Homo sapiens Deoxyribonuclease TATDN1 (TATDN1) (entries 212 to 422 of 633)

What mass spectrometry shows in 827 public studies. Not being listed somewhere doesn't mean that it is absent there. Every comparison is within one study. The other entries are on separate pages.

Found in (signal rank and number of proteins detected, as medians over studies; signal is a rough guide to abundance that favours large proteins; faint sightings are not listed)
• GP2d cells | #2500 of 6700 (1 study)
• T-ALL cells | #2600 of 7500 (1 study)
• NB1 cells | #2800 of 8300 (2 studies, 2600 to 2900)
• pericytes | #2400 of 6500 (1 study)
• iPSC-derived neural cells | #2700 of 8300 (1 study)
• QBI-293 cells | #2500 of 7000 (1 study)
• SK-N-SH cells (Homo sapiens with Severe acute respiratory syndrome coronavirus 2) | #2100 of 4600 (1 study)
• MAST109 cells | #2800 of 8700 (1 study)
• Mast97 cells | #2800 of 8700 (1 study)
• U251 cells | #2500 of 6600 (2 studies)
• prostate cancer organoids | #2600 of 7100 (1 study)
• HEK293T cells | #2400 of 6300 (28 studies, middle half 2100 to 3000)
• urothelial cells | #2600 of 7500 (1 study)
• ARPE-19 cells | #2800 of 8300 (1 study)
• MDA-MB-231-LM2 cells | #2300 of 5600 (1 study)
• colorectal tumor | #2400 of 6100 (3 studies, 2000 to 3500)
• TEX cells | #2500 of 6800 (1 study)
• Jurkat cells | #2500 of 6500 (14 studies, middle half 2100 to 3000)
• SW1990 cells | #2600 of 7000 (1 study)
• pancreatic stellate cells | #2000 of 4200 (1 study)
• Ramos cells | #2100 of 4500 (5 studies, 850 to 2600)
• brain organoids (Homo sapiens with Oropouche virus) | #2300 of 5200 (1 study)
• JSQ-3 cells | #1800 of 3300 (1 study)
• T24 cells | #2800 of 7700 (2 studies, 2500 to 3000)
• HPAC cells | #2000 of 4300 (2 studies, 1400 to 2700)
• SUIT-2 cells | #1600 of 2500 (1 study)
• TT cells | #2800 of 8100 (1 study)
• iPSC-derived astrocytes (Homo sapiens with JC polyomavirus) | #2700 of 7600 (1 study)
• ES-2 cells | #2200 of 4800 (1 study)
• articular chondrocytes | #2700 of 7200 (1 study)
• UPMD2 cells | #1800 of 3200 (1 study)
• HPNE cells | #2200 of 4900 (1 study)
• SK-MEL-2 cells | #2600 of 6600 (1 study)
• CFPAC-1 cells | #1500 of 2300 (1 study)
• glioblastoma cells | #3000 of 8700 (2 studies, 2800 to 3100)
• SIG-M5 cells | #2400 of 5800 (1 study)
• pancreatic tumor | #2900 of 8200 (2 studies, 2700 to 3100)
• SK-N-BE(2) cells | #2600 of 6600 (2 studies, 2000 to 3200)
• HLE-B3 cells | #2200 of 4600 (1 study)
• Calu-3 cells | #2800 of 7400 (2 studies, 2300 to 3300)
• EGI-1 cells | #2400 of 5800 (1 study)
• JHOC-5 cells | #2700 of 6900 (2 studies, 2400 to 3000)
• Huh7 cells | #2800 of 7400 (9 studies, middle half 2600 to 3400)
• luminal progenitor cells | #2500 of 5800 (1 study)
• ovarian clear cell carcinoma cells | #2500 of 6100 (1 study)
• embryonic stem cells | #2700 of 7200 (5 studies, 1800 to 3400)
• OV81.2 cells | #2700 of 7200 (1 study)
• iPSC-derived cardiomyocyte differentiation culture | #2100 of 4400 (1 study)
• HEL92.1.7 cells | #2500 of 5800 (1 study)
• HGEK-16 gingival keratinocytes (Homo sapiens with Aggregatibacter aphrophilus) | #1900 of 3300 (1 study)
• HPAF-II cells | #2000 of 3800 (2 studies, 1800 to 2200)
• fibroblasts | #2700 of 7000 (4 studies, 2500 to 5000)
• LS180 cells | #3400 of 11000 (1 study)
• RS4;11 cells | #2500 of 5800 (1 study)
• SCC61 cells | #1900 of 3300 (1 study)
• iPSC-derived myoblasts | #2500 of 5700 (1 study)
• HPDE cells | #1600 of 2500 (1 study)
• right ventricle myocardium | #1700 of 2600 (1 study)
• HGEK-16 gingival keratinocytes (Homo sapiens with Aggregatibacter aphrophilus with Aggregatibacter actinomycetemcomitans) | #1900 of 3300 (1 study)
• left ventricle myocardium | #1700 of 2700 (1 study)
• DU145 cells | #2600 of 6200 (2 studies, 2500 to 2700)
• tumor interstitial fluid | #1600 of 2200 (1 study)
• MM.1S cells | #2500 of 5600 (8 studies, middle half 2200 to 2700)
• THP-1 cells (Homo sapiens with Semliki Forest virus) | #2300 of 4900 (1 study)
• endometrium | #2100 of 4000 (1 study)
• Hs 578T cells | #2500 of 5600 (2 studies, 1700 to 3300)
• MV4-11 cells | #2800 of 7000 (4 studies, 2300 to 3500)
• HFFF-TERT fibroblasts | #2700 of 6900 (2 studies, 1900 to 3600)
• placenta barrier model | #2800 of 7000 (1 study)
• HFFF-TERT fibroblasts (Homo sapiens with Vaccinia virus) | #2700 of 6900 (2 studies, 1900 to 3600)
• pericytes (Homo sapiens with Severe acute respiratory syndrome coronavirus 2) | #2700 of 6500 (1 study)
• Huh7 cells (Homo sapiens with MERS coronavirus) | #2700 of 6900 (1 study)
• organotypic epidermis | #2700 of 6700 (1 study)
• iPSC-derived neurons | #2900 of 7500 (4 studies, 1900 to 4400)
• SQ20B cells | #1900 of 3200 (1 study)
• H460 cells | #2700 of 6500 (1 study)
• HGEK-16 gingival keratinocytes (Homo sapiens with Aggregatibacter actinomycetemcomitans) | #1900 of 3300 (1 study)
• KCNR cells | #3100 of 8700 (1 study)
• pericytes (Homo sapiens with Human immunodeficiency virus 1 with Severe acute respiratory syndrome coronavirus 2) | #2700 of 6500 (1 study)
• blood neutrophils | #2000 of 3600 (4 studies, 1200 to 3100)
• 1BR3-hTERT cells | #2900 of 7400 (1 study)
• HGEK-16 gingival keratinocytes | #1900 of 3100 (1 study)
• iPS cells | #2800 of 7100 (2 studies, 2800 to 2900)
• A2780 cells | #2600 of 6100 (4 studies, 1500 to 3900)
• cerebral organoids | #2700 of 6500 (6 studies, 1800 to 3500)
• midbrain organoids | #2700 of 6300 (1 study)
• occipital artery | #2200 of 4200 (1 study)
• A-498 cells | #2900 of 7400 (1 study)
• Kasumi-1 cells | #2300 of 4500 (3 studies, 1000 to 3000)
• neurons | #2600 of 5800 (1 study)
• HMy2.C1R cells | #3000 of 7700 (1 study)
• AMO-1 cells | #2500 of 5300 (1 study)
• lung microvascular endothelial cells | #2300 of 4600 (1 study)
• KM12C cells | #2800 of 6800 (1 study)
• lung | #3200 of 8800 (3 studies, 2900 to 3800)
• HBEC3-KT cells | #2300 of 4600 (1 study)
• memory T cells | #2500 of 5500 (1 study)
• hTERT RPE-1 cells | #3000 of 7800 (2 studies, 2600 to 3500)
• fibroblasts (Homo sapiens with Murine respirovirus) | #2900 of 7300 (1 study)
• liver metastasis | #2900 of 7000 (1 study)
• B cells | #2400 of 4900 (2 studies, 1800 to 3000)
• MDA-MB-468 cells | #2800 of 6700 (3 studies, 2000 to 3100)
• neutrophils | #2200 of 3900 (2 studies, 1500 to 2800)
• SiHa cells (Homo sapiens with Human papillomavirus type 16) | #2200 of 3900 (1 study)
• pancreatic duct-like organoids | #2500 of 5200 (2 studies, 2300 to 2700)
• U-87 MG cells | #3100 of 7900 (2 studies, 2500 to 3600)
• NCI-H23 cells | #2700 of 6100 (2 studies, 2400 to 3000)
• renal proximal tubular epithelial cells (Homo sapiens with BK polyomavirus) | #3000 of 7500 (1 study)
• CA1 region of hippocampus | #2500 of 5300 (1 study)
• QH cells | #2100 of 3500 (1 study)
• foreskin fibroblasts | #2900 of 7200 (1 study)
• HepG2 cells | #3000 of 7400 (14 studies, middle half 2700 to 3600)
• ovarian tumor | #3000 of 7300 (3 studies, 1900 to 3500)
• U-937 cells | #2800 of 6400 (3 studies, 2300 to 3200)
• iPSC-derived midbrain progenitor cells | #2900 of 6700 (1 study)
• HAP1 cells | #3000 of 7100 (10 studies, middle half 2200 to 3400)
• melanoma | #3000 of 7400 (2 studies, 2600 to 3500)
• AC16 cells | #2800 of 6500 (2 studies, 2400 to 3300)
• renal proximal tubular epithelial cells | #3000 of 7500 (1 study)
• HCT-15 cells | #2700 of 5900 (2 studies, 2400 to 3000)
• SeAx cells | #2100 of 3500 (1 study)
• keratinocytes | #2300 of 4100 (4 studies, 2100 to 2700)
• H1944 cells | #1800 of 2700 (1 study)
• intestinal organoid monolayers (Homo sapiens with microbial community) | #2800 of 6300 (1 study)
• A549 cells (Homo sapiens with Human adenovirus C serotype 5) | #2700 of 5600 (1 study)
• 22Rv1 cells | #2700 of 6000 (5 studies, 2600 to 3400)
• skin-derived mast cells | #2300 of 4100 (1 study)
• Flp-In T-REx 293 cells | #3300 of 8300 (1 study)
• white matter | #2600 of 5200 (2 studies, 2300 to 2900)
• Huh7 cells (Homo sapiens with Severe acute respiratory syndrome coronavirus 2) | #2700 of 5900 (2 studies, 2700 to 2800)
• hippocampus | #2500 of 4700 (2 studies, 2200 to 2700)
• stem cell-derived cerebral organoids | #2700 of 5600 (1 study)
• tumor pericytes | #2700 of 5600 (1 study)
• skin fibroblasts | #2700 of 5700 (3 studies, 2400 to 3800)
• pleura | #2700 of 5500 (1 study)
• myocardium | #1900 of 2800 (1 study)
• HEK293 Flp-In cells | #3300 of 8400 (1 study)
• OCI-AML2 cells | #2800 of 6100 (1 study)
• cartilage chondrocytes | #2000 of 3100 (1 study)
• colon mucosa | #2500 of 4900 (1 study)
• mitral valve | #2000 of 3000 (1 study)
• LS174T cells | #2500 of 4700 (2 studies, 1700 to 3200)
• SK-OV-3 cells | #2500 of 4800 (3 studies, 1900 to 2600)
• fibroblastic foci | #1900 of 2700 (1 study)
• synovial fibroblasts | #2800 of 6000 (1 study)
• MOLT-4 cells | #2700 of 5600 (2 studies, 2600 to 2800)
• iPSC-derived cardiomyocytes | #2900 of 6200 (5 studies, 1500 to 3300)
• GSC456 glioblastoma stem cells | #3000 of 7000 (1 study)
• EOL-1 cells | #2800 of 5900 (1 study)
• MDA-MB-231 cells | #2800 of 6000 (16 studies, middle half 2500 to 3300)
• stem cell-derived islets | #2500 of 4700 (1 study)
• meibomian gland carcinoma cells | #2300 of 3800 (1 study)
• colon | #2500 of 4600 (4 studies, 1700 to 3200)
• LNCaP cells | #2900 of 6300 (5 studies, 1800 to 3900)
• HFFF2 cells | #3000 of 6700 (1 study)
• OCI-AML5 cells | #2800 of 5900 (1 study)
• prostate tumor orthograft (Homo sapiens with Mus musculus) | #2000 of 3000 (1 study)
• HEK293 cells | #3100 of 7100 (29 studies, middle half 2800 to 3600)
• muscle-tendon tissue | #2000 of 3000 (1 study)
• RPE1 cells | #2700 of 5100 (2 studies, 2400 to 2900)
• OV231 cells | #3200 of 7200 (1 study)
• coronary artery smooth muscle cells | #2400 of 4000 (1 study)
• MIA PaCa-2 cells | #2900 of 6100 (7 studies, 2700 to 3800)
• iPSC-derived retinal pigment epithelium | #3300 of 7600 (1 study)
• pluripotent stem cells | #2800 of 5600 (1 study)
• primary hepatocytes | #2800 of 5400 (2 studies, 2500 to 3000)
• PLB-985 cells | #2900 of 5900 (1 study)
• MM6 cells | #2900 of 5900 (1 study)
• HMC3 cells | #3400 of 8100 (2 studies, 3200 to 3600)
• OE19 cells | #2200 of 3200 (1 study)
• Flp-In 293 cells | #3300 of 7700 (1 study)
• skin | #2500 of 4200 (6 studies, 440 to 3500)
• stem cell-derived cardiomyocyte aggregates | #2400 of 4000 (1 study)
• chronic lymphocytic leukemia cells | #2400 of 4000 (2 studies, 2400 to 2500)
• SET-2 cells | #3000 of 5900 (1 study)
• lung adenocarcinoma cells | #3300 of 7100 (2 studies, 2900 to 3600)
• IGROV1 cells | #2800 of 5200 (1 study)
• transplanted colon organoids | #2700 of 4700 (1 study)
• bone marrow mesenchymal stromal cells | #3000 of 5800 (1 study)
• iPSC-derived midbrain dopaminergic neurons | #3200 of 6800 (2 studies, 2700 to 3700)
• heart | #2300 of 3600 (4 studies, 1400 to 2800)
• enteroids | #3100 of 6300 (1 study)
• AML cells | #3000 of 5800 (4 studies, 850 to 3700)
• ovary | #2400 of 3600 (2 studies, 1500 to 3200)
• kidney | #2900 of 5400 (2 studies, 2800 to 3000)
• PNT1A cells | #2900 of 5300 (1 study)
• peripheral blood mononuclear cells | #3100 of 6100 (4 studies, 2600 to 3300)
• thyroid gland | #2500 of 4000 (1 study)
• OCI-AML3 cells | #2600 of 4300 (3 studies, 2300 to 2900)
• frontal cortex | #2900 of 5500 (2 studies, 2400 to 3500)
• valve interstitial cells | #3400 of 7600 (1 study)
• T cells | #2800 of 4900 (2 studies, 2200 to 3400)
• PL-21 cells | #3000 of 5700 (1 study)
• DKFZ-BT40 cells | #3000 of 5600 (1 study)
• CD4+CCR6+ T cells | #2800 of 5000 (1 study)
• metastatic pancreatic ductal adenocarcinoma tumor | #3300 of 7000 (1 study)
• kidney organoids | #2400 of 3500 (1 study)
• cholangiocytes | #3500 of 7500 (1 study)
• pancreatic islets | #3100 of 5800 (2 studies, 1900 to 4200)
• liver | #2900 of 5000 (12 studies, middle half 2600 to 3200)
• KG-1a cells | #3100 of 6000 (1 study)
• MelJuSo cells | #2900 of 5000 (2 studies, 2100 to 3700)
• fibroblasts (Homo sapiens with Human betaherpesvirus 5) | #3400 of 6900 (1 study)
• aortic valve | #2500 of 3800 (1 study)
• nasal epithelium ALI culture | #2700 of 4300 (1 study)
• hepatocytes | #2700 of 4500 (3 studies, 2300 to 3400)
• Ewing sarcoma cells | #3500 of 7300 (1 study)
• A549-ACE2 cells (Homo sapiens with Severe acute respiratory syndrome coronavirus 2) | #3100 of 5700 (3 studies, 1200 to 3200)
• colon goblet cells | #3400 of 6800 (1 study)
• GAMG cells | #3400 of 7000 (2 studies, 3100 to 3700)
• breast | #3300 of 6600 (2 studies, 2800 to 3900)